**Bos taurus Peroxisomal targeting signal 1 receptor (PEX5) [Q1RMV0]**

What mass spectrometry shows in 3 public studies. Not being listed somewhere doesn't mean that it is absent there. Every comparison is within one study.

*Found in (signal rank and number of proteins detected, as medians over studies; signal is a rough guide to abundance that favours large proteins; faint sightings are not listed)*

- testis  rank 1700 of 4400 (1 study)
- kidney  rank 2600 of 5200 (1 study)
- arcuate nucleus  rank 2800 of 4300 (1 study)